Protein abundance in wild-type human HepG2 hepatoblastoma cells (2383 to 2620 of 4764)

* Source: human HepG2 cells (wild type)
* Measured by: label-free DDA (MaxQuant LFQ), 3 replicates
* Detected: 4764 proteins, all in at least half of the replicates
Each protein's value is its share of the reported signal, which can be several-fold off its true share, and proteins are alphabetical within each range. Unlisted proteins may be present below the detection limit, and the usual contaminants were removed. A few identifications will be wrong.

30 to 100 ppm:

| Symbol | Accession | Protein name |
| --- | --- | --- |
| AATF | Q9NY61 | Protein AATF |
| ABHD14B | Q96IU4 | Putative protein-lysine deacylase ABHD14B |
| ACOT1/ACOT2 | Q86TX2 | Acyl-coenzyme A thioesterase 1 |
| ACTR1B | P42025 | Beta-centractin |
| AGMAT | Q9BSE5 | Guanidino acid hydrolase, mitochondrial |
| AHCTF1 | Q8WYP5 | Protein ELYS |
| AKAP17A | Q02040 | A-kinase anchor protein 17A |
| ALG2 | Q9H553 | Alpha-1,3/1,6-mannosyltransferase ALG2 |
| ANAPC7 | Q9UJX3 | Anaphase-promoting complex subunit 7 |
| ANKZF1 | Q9H8Y5 | tRNA endonuclease ANKZF1 |
| AP1S1 | P61966 | AP-1 complex subunit sigma-1A |
| AP3B1 | O00203 | AP-3 complex subunit beta-1 |
| AP3M1 | Q9Y2T2 | AP-3 complex subunit mu-1 |
| APP | P05067 | Amyloid-beta precursor protein |
| AQR | O60306 | RNA helicase aquarius |
| ARFGAP1 | Q8N6T3 | ADP-ribosylation factor GTPase-activating protein 1 |
| ARHGAP45 | Q92619 | Rho GTPase-activating protein 45 |
| ARHGEF16 | Q5VV41 | Rho guanine nucleotide exchange factor 16 |
| ARL1 | P40616 | ADP-ribosylation factor-like protein 1 |
| ARL3 | P36405 | ADP-ribosylation factor-like protein 3 |
| ARL6IP4 | Q66PJ3 | ADP-ribosylation factor-like protein 6-interacting protein 4 |
| ASF1B | Q9NVP2 | Histone chaperone ASF1B |
| ATL2 | Q8NHH9 | Atlastin-2 |
| ATP6AP2 | O75787 | Renin receptor |
| ATP6V1G1 | O75348 | V-type proton ATPase subunit G 1 |
| BABAM2 | Q9NXR7 | BRISC and BRCA1-A complex member 2 |
| BPNT1 | O95861 | 3'(2'),5'-bisphosphate nucleotidase 1 |
| BPNT2 | Q9NX62 | Golgi-resident adenosine 3',5'-bisphosphate 3'-phosphatase |
| BRI3BP | Q8WY22 | BRI3-binding protein |
| C8orf33 | Q9H7E9 | UPF0488 protein C8orf33 |
| CBX1 | P83916 | Chromobox protein homolog 1 |
| CD320 | Q9NPF0 | CD320 antigen |
| CDC123 | O75794 | Translation initiation factor eIF2 assembly protein |
| CDC45 | O75419 | Cell division control protein 45 homolog |
| CDK4 | P11802 | Cyclin-dependent kinase 4 |
| CDK5RAP3 | Q96JB5 | CDK5 regulatory subunit-associated protein 3 |
| CDK9 | P50750 | Cyclin-dependent kinase 9 |
| CFAP20 | Q9Y6A4 | Cilia- and flagella-associated protein 20 |
| CFDP1 | Q9UEE9 | Craniofacial development protein 1 |
| CHAMP1 | Q96JM3 | Chromosome alignment-maintaining phosphoprotein 1 |
| CIAO1 | O76071 | Probable cytosolic iron-sulfur protein assembly protein CIAO1 |
| CLIP1 | P30622 | CAP-Gly domain-containing linker protein 1 |
| CLU | P10909 | Clusterin |
| CMSS1 | Q9BQ75 | Protein CMSS1 |
| CNOT1 | A5YKK6 | CCR4-NOT transcription complex subunit 1 |
| COQ8B | Q96D53 | Atypical kinase COQ8B, mitochondrial |
| CORO1B | Q9BR76 | Coronin-1B |
| COX15 | Q7KZN9 | Heme A synthase COX15 |
| CPSF3 | Q9UKF6 | Cleavage and polyadenylation specificity factor subunit 3 |
| CPT2 | P23786 | Carnitine O-palmitoyltransferase 2, mitochondrial |
| CRIP2 | P52943 | Cysteine-rich protein 2 |
| CSNK1A1/CSNK1A1L | P48729 | Casein kinase I isoform alpha |
| CSNK1E | P49674 | Casein kinase I isoform epsilon |
| CWC15 | Q9P013 | Spliceosome-associated protein CWC15 homolog |
| CZIB | Q9NWV4 | CXXC motif containing zinc binding protein |
| DBNL | Q9UJU6 | Drebrin-like protein |
| DBT | P11182 | Lipoamide acyltransferase component of branched-chain alpha-keto acid dehydrogenase complex, mitochondrial |
| DCUN1D1 | Q96GG9 | DCN1-like protein 1 |
| DCUN1D5 | Q9BTE7 | DCN1-like protein 5 |
| DDX52 | Q9Y2R4 | Probable ATP-dependent RNA helicase DDX52 |
| DENR | O43583 | Density-regulated protein |
| DERL1 | Q9BUN8 | Derlin-1 |
| DFFA | O00273 | DNA fragmentation factor subunit alpha |
| DHODH | Q02127 | Dihydroorotate dehydrogenase (quinone), mitochondrial |
| DHX37 | Q8IY37 | Probable ATP-dependent RNA helicase DHX37 |
| DNAJB12 | Q9NXW2 | DnaJ homolog subfamily B member 12 |
| DNAJC10 | Q8IXB1 | DnaJ homolog subfamily C member 10 |
| DNAJC2 | Q99543 | DnaJ homolog subfamily C member 2 |
| DNAJC9 | Q8WXX5 | DnaJ homolog subfamily C member 9 |
| DOHH | Q9BU89 | Deoxyhypusine hydroxylase |
| DRG2 | P55039 | Developmentally-regulated GTP-binding protein 2 |
| DTD1 | Q8TEA8 | D-aminoacyl-tRNA deacylase 1 |
| EFL1 | Q7Z2Z2 | Elongation factor-like GTPase 1 |
| EHD4 | Q9H223 | EH domain-containing protein 4 |
| EMC3 | Q9P0I2 | ER membrane protein complex subunit 3 |
| ERGIC3 | Q9Y282 | Endoplasmic reticulum-Golgi intermediate compartment protein 3 |
| ETFDH | Q16134 | Electron transfer flavoprotein-ubiquinone oxidoreductase, mitochondrial |
| EXOSC1 | Q9Y3B2 | Exosome complex component CSL4 |
| FANCI | Q9NVI1 | Fanconi anemia group I protein |
| FHOD1 | Q9Y613 | FH1/FH2 domain-containing protein 1 |
| FKBP9 | O95302 | Peptidyl-prolyl cis-trans isomerase FKBP9 |
| FOSL2 | P15408 | Fos-related antigen 2 |
| GALNT7 | Q86SF2 | N-acetylgalactosaminyltransferase 7 |
| GATAD2A | Q86YP4 | Transcriptional repressor p66-alpha |
| GEMIN4 | P57678 | Gem-associated protein 4 |
| GET4 | Q7L5D6 | Golgi to ER traffic protein 4 homolog |
| GGCX | P38435 | Vitamin K-dependent gamma-carboxylase |
| GGH | Q92820 | Gamma-glutamyl hydrolase |
| GIGYF2 | Q6Y7W6 | GRB10-interacting GYF protein 2 |
| GMFB | P60983 | Glia maturation factor beta |
| GNA13 | Q14344 | Guanine nucleotide-binding protein subunit alpha-13 |
| GOLGA2 | Q08379 | Golgin subfamily A member 2 |
| GOPC | Q9HD26 | Golgi-associated PDZ and coiled-coil motif-containing protein |
| GPATCH4 | Q5T3I0 | G patch domain-containing protein 4 |
| GPX8 | Q8TED1 | Probable glutathione peroxidase 8 |
| GSK3B | P49841 | Glycogen synthase kinase-3 beta |
| GSS | P48637 | Glutathione synthetase |
| GTF2F1 | P35269 | General transcription factor IIF subunit 1 |
| GTF2F2 | P13984 | General transcription factor IIF subunit 2 |
| GTF3C2 | Q8WUA4 | General transcription factor 3C polypeptide 2 |
| HEXA | P06865 | Beta-hexosaminidase subunit alpha |
| HGS | O14964 | Hepatocyte growth factor-regulated tyrosine kinase substrate |
| HMOX1 | P09601 | Heme oxygenase 1 |
| INTS3 | Q68E01 | Integrator complex subunit 3 |
| INTS6 | Q9UL03 | Integrator complex subunit 6 |
| ISY1 | Q9ULR0 | Pre-mRNA-splicing factor ISY1 homolog |
| ITGA6 | P23229 | Integrin alpha-6 |
| ITPRIP | Q8IWB1 | Inositol 1,4,5-trisphosphate receptor-interacting protein |
| JUNB | P17275 | Transcription factor JunB |
| KCTD9 | Q7L273 | BTB/POZ domain-containing protein KCTD9 |
| KIF15 | Q9NS87 | Kinesin-like protein KIF15 |
| LAMA5 | O15230 | Laminin subunit alpha-5 |
| LAS1L | Q9Y4W2 | Ribosomal biogenesis protein LAS1L |
| LEMD2 | Q8NC56 | LEM domain-containing protein 2 |
| LNPEP | Q9UIQ6 | Leucyl-cystinyl aminopeptidase |
| LRP1 | Q07954 | Prolow-density lipoprotein receptor-related protein 1 |
| LRPAP1 | P30533 | Alpha-2-macroglobulin receptor-associated protein |
| LRRC8A | Q8IWT6 | Volume-regulated anion channel subunit LRRC8A |
| LSM6 | P62312 | U6 snRNA-associated Sm-like protein LSm6 |
| MDN1 | Q9NU22 | Midasin |
| MEMO1 | Q9Y316 | Protein MEMO1 |
| METTL1 | Q9UBP6 | tRNA (guanine-N(7)-)-methyltransferase |
| MGME1 | Q9BQP7 | Mitochondrial genome maintenance exonuclease 1 |
| MICOS13 | Q5XKP0 | MICOS complex subunit MIC13 |
| MMAB | Q96EY8 | Corrinoid adenosyltransferase MMAB |
| MPC2 | O95563 | Mitochondrial pyruvate carrier 2 |
| MPZL1 | O95297 | Myelin protein zero-like protein 1 |
| MRC2 | Q9UBG0 | C-type mannose receptor 2 |
| MRPL1 | Q9BYD6 | Large ribosomal subunit protein uL1m |
| MRPL21 | Q7Z2W9 | Large ribosomal subunit protein bL21m |
| MRPL28 | Q13084 | Large ribosomal subunit protein bL28m |
| MRPL41 | Q8IXM3 | Large ribosomal subunit protein mL41 |
| MRPL42 | Q9Y6G3 | Large ribosomal subunit protein mL42 |
| MRPL48 | Q96GC5 | Large ribosomal subunit protein mL48 |
| MRPL58 | Q14197 | Large ribosomal subunit protein mL62 |
| MRPS30 | Q9NP92 | Large ribosomal subunit protein mL65 |
| MT-ND4 | P03905 | NADH-ubiquinone oxidoreductase chain 4 |
| MTARC1 | Q5VT66 | Mitochondrial amidoxime-reducing component 1 |
| MTRR | Q9UBK8 | Methionine synthase reductase |
| MXRA7 | P84157 | Matrix-remodeling-associated protein 7 |
| MYO19 | Q96H55 | Unconventional myosin-XIX |
| NCOA5 | Q9HCD5 | Nuclear receptor coactivator 5 |
| NDUFA11 | Q86Y39 | NADH dehydrogenase [ubiquinone] 1 alpha subcomplex subunit 11 |
| NDUFA6 | P56556 | NADH dehydrogenase [ubiquinone] 1 alpha subcomplex subunit 6 |
| NDUFB6 | O95139 | NADH dehydrogenase [ubiquinone] 1 beta subcomplex subunit 6 |
| NELFB | Q8WX92 | Negative elongation factor B |
| NENF | Q9UMX5 | Neudesin |
| NEPRO | Q6NW34 | Nucleolus and neural progenitor protein |
| NGDN | Q8NEJ9 | Neuroguidin |
| NIT1 | Q86X76 | Deaminated glutathione amidase |
| NLE1 | Q9NVX2 | Notchless protein homolog 1 |
| NOL3 | O60936 | Nucleolar protein 3 |
| NOL9 | Q5SY16 | Polynucleotide 5'-hydroxyl-kinase NOL9 |
| NUP43 | Q8NFH3 | Nucleoporin Nup43 |
| NUP54 | Q7Z3B4 | Nucleoporin p54 |
| OSBPL11 | Q9BXB4 | Oxysterol-binding protein-related protein 11 |
| OTULINL | Q9NUU6 | Inactive ubiquitin thioesterase OTULINL |
| PAM16 | Q9Y3D7 | Mitochondrial import inner membrane translocase subunit TIM16 |
| PARG | Q86W56 | Poly(ADP-ribose) glycohydrolase |
| PCYT1A | P49585 | Choline-phosphate cytidylyltransferase A |
| PDXDC1 | Q6P996 | Pyridoxal-dependent decarboxylase domain-containing protein 1 |
| PELO | Q9BRX2 | Protein pelota homolog |
| PHRF1 | Q9P1Y6 | PHD and RING finger domain-containing protein 1 |
| PIN4 | Q9Y237 | Peptidyl-prolyl cis-trans isomerase NIMA-interacting 4 |
| PIP5K1A | Q99755 | Phosphatidylinositol 4-phosphate 5-kinase type-1 alpha |
| PLXNB2 | O15031 | Plexin-B2 |
| PMM2 | O15305 | Phosphomannomutase 2 |
| PNO1 | Q9NRX1 | RNA-binding protein PNO1 |
| POLD2 | P49005 | DNA polymerase delta subunit 2 |
| POLR1B | Q9H9Y6 | DNA-directed RNA polymerase I subunit RPA2 |
| POLR1E | Q9GZS1 | DNA-directed RNA polymerase I subunit RPA49 |
| PPFIBP1 | Q86W92 | Liprin-beta-1 |
| PPIE | Q9UNP9 | Peptidyl-prolyl cis-trans isomerase E |
| PPP2R5D | Q14738 | Serine/threonine-protein phosphatase 2A 56 kDa regulatory subunit delta isoform |
| PPP4C | P60510 | Serine/threonine-protein phosphatase 4 catalytic subunit |
| PPP4R2 | Q9NY27 | Serine/threonine-protein phosphatase 4 regulatory subunit 2 |
| PPP6R3 | Q5H9R7 | Serine/threonine-protein phosphatase 6 regulatory subunit 3 |
| PRCC | Q92733 | Proline-rich protein PRCC |
| PREB | Q9HCU5 | Guanine nucleotide-exchange factor SEC12 |
| PRPSAP1 | Q14558 | Phosphoribosyl pyrophosphate synthase-associated protein 1 |
| PRRC1 | Q96M27 | Protein PRRC1 |
| PTBP2 | Q9UKA9 | Polypyrimidine tract-binding protein 2 |
| PTP4A2 | Q12974 | Protein tyrosine phosphatase type IVA 2 |
| PTPRF | P10586 | Receptor-type tyrosine-protein phosphatase F |
| PURA | Q00577 | Transcriptional activator protein Pur-alpha |
| QTRT1 | Q9BXR0 | Queuine tRNA-ribosyltransferase catalytic subunit 1 |
| RAB34 | Q9BZG1 | Ras-related protein Rab-34 |
| RAP2C | Q9Y3L5 | Ras-related protein Rap-2c |
| RBM27 | Q9P2N5 | RNA-binding protein 27 |
| RIC8A | Q9NPQ8 | Chaperone Ric-8A |
| RNF20 | Q5VTR2 | E3 ubiquitin-protein ligase BRE1A |
| SART1 | O43290 | U4/U6.U5 tri-snRNP-associated protein 1 |
| SCAF8 | Q9UPN6 | SR-related and CTD-associated factor 8 |
| SCAMP2 | O15127 | Secretory carrier-associated membrane protein 2 |
| SCCPDH | Q8NBX0 | Saccharopine dehydrogenase-like oxidoreductase |
| SEPTIN6 | Q14141 | Septin-6 |
| SKIC2 | Q15477 | Superkiller complex protein 2 |
| SLC25A19 | Q9HC21 | Mitochondrial thiamine pyrophosphate carrier |
| SLC39A10 | Q9ULF5 | Zinc transporter ZIP10 |
| SLX9 | Q9NSI2 | Ribosome biogenesis protein SLX9 homolog |
| SMARCD2 | Q92925 | SWI/SNF-related matrix-associated actin-dependent regulator of chromatin subfamily D member 2 |
| SMARCE1 | Q969G3 | SWI/SNF-related matrix-associated actin-dependent regulator of chromatin subfamily E member 1 |
| SNTB2 | Q13425 | Beta-2-syntrophin |
| SNX2 | O60749 | Sorting nexin-2 |
| SNX5 | Q9Y5X3 | Sorting nexin-5 |
| SORBS3 | O60504 | Vinexin |
| SPART | Q8N0X7 | Spartin |
| SPNS1 | Q9H2V7 | Protein spinster homolog 1 |
| SUPT6H | Q7KZ85 | Transcription elongation factor SPT6 |
| SYNJ2BP | P57105 | Synaptojanin-2-binding protein |
| TAPBP | O15533 | Tapasin |
| TAX1BP3 | O14907 | Tax1-binding protein 3 |
| THOP1 | P52888 | Thimet oligopeptidase |
| TMA16 | Q96EY4 | Translation machinery-associated protein 16 |
| TMEM126A | Q9H061 | Transmembrane protein 126A |
| TMT1A | Q9H8H3 | Thiol S-methyltransferase TMT1A |
| TNKS1BP1 | Q9C0C2 | 182 kDa tankyrase-1-binding protein |
| TOE1 | Q96GM8 | Target of EGR1 protein 1 |
| TOP2B | Q02880 | DNA topoisomerase 2-beta |
| TPD52L1 | Q16890 | Tumor protein D53 |
| TRAF2 | Q12933 | TNF receptor-associated factor 2 |
| TRNT1 | Q96Q11 | CCA tRNA nucleotidyltransferase 1, mitochondrial |
| TSSC4 | Q9Y5U2 | U5 small nuclear ribonucleoprotein TSSC4 |
| TXLNA | P40222 | Alpha-taxilin |
| TXLNG | Q9NUQ3 | Gamma-taxilin |
| UAP1 | Q16222 | UDP-N-acetylhexosamine pyrophosphorylase |
| UBAP2 | Q5T6F2 | Ubiquitin-associated protein 2 |
| UIMC1 | Q96RL1 | BRCA1-A complex subunit RAP80 |
| URB1 | O60287 | Nucleolar pre-ribosomal-associated protein 1 |
| USP3 | Q9Y6I4 | Ubiquitin carboxyl-terminal hydrolase 3 |
| USP47 | Q96K76 | Ubiquitin carboxyl-terminal hydrolase 47 |
| UTP4 | Q969X6 | U3 small nucleolar RNA-associated protein 4 homolog |
| WDR33 | Q9C0J8 | pre-mRNA 3' end processing protein WDR33 |
| WIZ | O95785 | Protein Wiz |
| WNK1 | Q9H4A3 | Serine/threonine-protein kinase WNK1 |
| XPNPEP3 | Q9NQH7 | Xaa-Pro aminopeptidase 3 |
| YLPM1 | P49750 | YLP motif-containing protein 1 |
| ZC3H14 | Q6PJT7 | Zinc finger CCCH domain-containing protein 14 |